**Homo sapiens Pre-mRNA-processing factor 40 homolog B (PRPF40B)**

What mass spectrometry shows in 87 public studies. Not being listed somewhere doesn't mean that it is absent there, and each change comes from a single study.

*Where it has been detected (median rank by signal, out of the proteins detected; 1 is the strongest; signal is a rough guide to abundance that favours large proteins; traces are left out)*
* KCNR cells: #1100 of 8700 (1 study)
* MAST109 cells: #1200 of 8700 (1 study)
* Mast97 cells: #1300 of 8700 (1 study)
* lymphoma cell lines: #1600 of 9100 (1 study)
* iPSC-derived neuronal cells: #2700 of 7600 (1 study)
* iPSC-derived neurons: #3000 of 8200 (2 studies, 1700 to 4400)
* AML cells: #2700 of 6600 (1 study)
* mammary xenograft tumor (Homo sapiens with Mus musculus): #3100 of 8100 (1 study)
* 2-cell embryo: #2800 of 6100 (1 study)
* iPSC-derived neural cells: #3700 of 8300 (1 study)
* germinal vesicle oocytes: #3200 of 6000 (1 study)
* U2OS cells: #3900 of 7800 (6 studies, 1400 to 6800)
* SEM cells: #4000 of 8100 (1 study)
* NCI-H929 cells: #4100 of 8500 (1 study)
* SH-SY5Y cells: #4300 of 9400 (5 studies, 1200 to 6700)
* iPSC-derived cardiomyocytes: #4100 of 8500 (2 studies, 4000 to 4200)
* D283 Med cells: #4400 of 9600 (1 study)
* neurons: #3500 of 5800 (1 study)
* HEK293T cells: #4200 of 8500 (2 studies, 1900 to 6400)
* skeletal muscle: #3200 of 5100 (1 study)
* cerebral organoids: #4200 of 6900 (2 studies, 3300 to 5100)
* A2780 cells: #4400 of 7300 (1 study)
* iPSC-derived dopaminergic neurons: #4800 of 8800 (1 study)
* double-positive cells: #3900 of 5800 (1 study)
* skin tumor: #4200 of 6500 (1 study)
* T47D cells: #4100 of 5900 (1 study)
* LNCaP AI cells: #4500 of 6700 (1 study)
* embryoid bodies: #4700 of 7200 (1 study)
* induced neurons: #4900 of 7800 (2 studies, 3700 to 6100)
* choroid plexus organoids: #4400 of 6300 (1 study)
* trophectoderm-like cells: #5300 of 8600 (1 study)
* LNCaP cells: #5400 of 8800 (1 study)
* medulloblastoma: #5200 of 8200 (1 study)
* medulloblastoma tumor: #5300 of 8300 (1 study)
* Merkel cell carcinoma xenograft tumor (Homo sapiens with Mus musculus): #6000 of 11000 (1 study)
* A549 cells: #5200 of 7900 (3 studies, 2600 to 6500)
* JJN-3 cells: #5400 of 8400 (1 study)
* TT cells: #5300 of 8100 (1 study)
* VCaP cells: #4900 of 7100 (1 study)
* HEK293 cells: #5600 of 8900 (2 studies, 3900 to 7200)
* prefrontal cortex: #5600 of 8500 (1 study)
* Jurkat cells: #5600 of 8300 (2 studies, 5300 to 6000)
* SW480 cells: #5800 of 8500 (2 studies, 5200 to 6300)
* NCI-H660 cells: #6400 of 9500 (1 study)
* prostate cancer cells: #6500 of 9600 (1 study)

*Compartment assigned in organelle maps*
* nucleus: U2OS cells, NCI-H1568 cells, NCI-H1975 cells, NCI-H2009 cells, NCI-H727 cells

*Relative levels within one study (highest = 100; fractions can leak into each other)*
* prostate cancer cell lines 100, bone cancer cell lines 83, biliary tract cancer cell lines 76, urinary tract cancer cells 74, down to pleura cancer cell lines 32
* T47D cells 100, HCC1419 cells 61, SUM149PT cells 47, HCC1143 cells 47, down to HCC38 cells 35
* SUM185PE cells 100, MDA-MB-453 cells 59, HCC1599 cells 51, HCC1937 cells 50, down to HCC2157 cells 39
* NALM-16 cells 100, TALL-104 cells 93, COG-LL-332h cells 74, COG-LL-402h cells 69, down to SUP-B15 cells 19

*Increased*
* 14 days of differentiation (PBS) vs undifferentiated [human neural stem cells differentiated in culture for 14 days vs human neural stem cells in culture]: quantified only in PBS (n=3)
* doxycycline-induced SPG7 E409Q vs uninduced (DMSO) [human HEK cells with inducible His-tagged SPG7]: 1.6x (n=5)
* day 7 of neuronal induction vs undifferentiated iPSCs [human iPSC-derived cells carrying doxycycline-inducible NGN2, cultured feeder-free]: 1.8x (n=3)
* day 14 of neuronal induction vs undifferentiated iPSCs [human iPSC-derived cells carrying doxycycline-inducible NGN2, cultured feeder-free]: 2.1x (n=3)
* day 60 vs day 5 of maturation, cTnC D65A mutant [human iPSC-derived cardiomyocytes]: 5.7x (n=3)
* day 7 of neuronal differentiation vs undifferentiated iPSCs [human KOLF2.1J iPSCs differentiated into neurons in culture]: 1.7x (n=5)
* differentiation day 2 (48 h) vs proliferating myoblasts (day -1) [immortalized human KM155C25 skeletal muscle satellite cells]: 1.4x (n=3)
* squamous cell carcinoma vs adenocarcinoma [early-stage non-small cell lung cancer tumours]: 1.3x (n=32)
* EZH2 inhibitor vs DMSO [human OCI-Ly18 diffuse large B cell lymphoma cells]: 1.9x (n=4)
* DOT1L inhibitor plus EZH2 inhibitor vs DMSO [human OCI-Ly18 diffuse large B cell lymphoma cells]: 1.7x (n=4)
* differentiated vs undifferentiated, wild type [human SH-SY5Y neuroblastoma cells]: 2x (n=3)

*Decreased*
* CB039 (24 h) vs DMSO [human HCT-116 colon cancer cells]: 1.9x (n=4)
* CB093 (24 h) vs DMSO [human HCT-116 colon cancer cells]: 1.7x (n=4)
* day 1 vs day 0 of neuronal differentiation [H9 human embryonic stem cells differentiating into induced neurons by NGN2 induction]: 2.6x (n=2)
* day 2 vs day 0 of neuronal differentiation [H9 human embryonic stem cells differentiating into induced neurons by NGN2 induction]: 2.5x (n=2)
* day 4 vs day 0 of neuronal differentiation [H9 human embryonic stem cells differentiating into induced neurons by NGN2 induction]: 1.5x (n=2)
* day 8 vs day 0 of neuronal differentiation [H9 human embryonic stem cells differentiating into induced neurons by NGN2 induction]: 2.3x (n=2); this study has 2 more such comparisons
* day 4 of differentiation vs day 0 iPSCs [human Ff-I01 iPSCs differentiated into hepatocyte-like cells in 2D culture]: 1.5x (n=2)
* day 7 of differentiation vs day 0 iPSCs [human Ff-I01 iPSCs differentiated into hepatocyte-like cells in 2D culture]: 1.5x (n=3)
* day 9 of differentiation vs day 0 iPSCs [human Ff-I01 iPSCs differentiated into hepatocyte-like cells in 2D culture]: 1.8x (n=3)
* day 11 of differentiation vs day 0 iPSCs [human Ff-I01 iPSCs differentiated into hepatocyte-like cells in 2D culture]: 2.6x (n=3); this study has 3 more such comparisons
* day 59 duct-like organoids vs day 13 pancreatic progenitors [pancreatic cells differentiated in vitro from human embryonic stem cell line HUES8]: 1.3x (n=3)
* 12 h after enzymatic dissociation vs undissociated monolayer [human induced pluripotent stem cell-derived retinal pigment epithelium monolayers]: 1.5x (n=3)
* 10 µM TBBPS vs DMSO (8 days) [in vitro differentiated human SGBS adipocytes]: 1.7x (n=4)
* 10 µM TCBPA vs DMSO (8 days) [in vitro differentiated human SGBS adipocytes]: 1.8x (n=4)
* 10 µM TCBPS vs DMSO (8 days) [in vitro differentiated human SGBS adipocytes]: 1.6x (n=4)
* differentiation for 10 days vs undifferentiated, wild type [human SH-SY5Y neuroblastoma cells]: 1.9x (n=3)
* EZH2 inhibitor vs DMSO [human SU-DHL-6 diffuse large B cell lymphoma cells]: 1.6x (n=4)
* temozolomide for 6 days vs untreated [human U251 glioblastoma cells under continuous temozolomide treatment]: 2.5x (n=5)
* temozolomide for 10 days vs untreated [human U251 glioblastoma cells under continuous temozolomide treatment]: 2.2x (n=5)
* H2O2 (60 min) vs untreated [chromatin fraction of human U2OS cells]: 1.9x (n=4)
* reconditioning with whole blood vs decellularized [tissue-engineered human veins]: 1.4x (n=15)

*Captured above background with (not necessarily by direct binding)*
* BirA*-ARGLU1 pull-down vs BirA* alone, both vehicle-treated [BioID streptavidin pull-downs of BirA*-ARGLU1 from human Flp-In T-REx 293 cells vs streptavidin pull-downs of BirA* control from human Flp-In T-REx 293 cells]: quantified only in ARGLU1 vehicle (n=2)
* myc-BirA*-TLE3 proximity labelling vs myc-BirA* alone [streptavidin pull-downs from human U2OS cells expressing myc-BirA* constructs]: quantified only in TLE3 bait (n=2)
* ZNF436-TurboID pull-down vs GFP control pull-down, both with biotin [streptavidin pull-downs from human embryonic stem cell-derived ventricular cardiomyocytes]: 3.3x (n=2)

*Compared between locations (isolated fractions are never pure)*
* membrane/organelle fraction vs cytosol, resting cells [Homo sapiens CD4+ T cells]: 2.4x higher (n=3)
* FOXJ1-positive vs FOXJ1-negative epithelium [laser-microdissected epithelial cells from human fallopian tube lesions and high-grade serous carcinoma]: 1.7x higher (n=25)

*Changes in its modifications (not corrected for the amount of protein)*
* K838 acetylation (Q6NWY9): KANSL2 knockout vs wild type [human JJN3 multiple myeloma cells]: 1.3x lower (n=4)
* S764 phosphorylation (Q6NWY9): activation for 18 h vs unstimulated [human Jurkat T cells]: 1.6x lower (n=3)
* S764 phosphorylation (Q6NWY9): cisplatin for 24 h vs untreated, V5-CT45 cells [human OVCAR5 ovarian cancer cells]: 1.9x lower (n=4)
* S764 phosphorylation (Q6NWY9): pancreatic tumor vs non-tumor tissue [human pancreatic tissue]: 3.1x higher (n=15)
* S764 phosphorylation (Q6NWY9): DYRK1A(WT)-SFB overexpression vs parental [human RPE-1 retinal pigment epithelial cells]: 1.4x lower (n=4)
* S764 phosphorylation (Q6NWY9): kinase-dead DYRK1A(K188R)-SFB vs wild-type DYRK1A-SFB overexpression [human RPE-1 retinal pigment epithelial cells]: 1.4x higher (n=4)
* S764 phosphorylation (Q6NWY9): 8 days vs 0 min of differentiation [human pluripotent stem cells differentiating into cerebral organoids]: 1.3x higher (n=4)
* S764 phosphorylation (Q6NWY9): 10 µM L41 (72 h) vs untreated [human U251 glioblastoma cells]: 1.5x higher (n=4)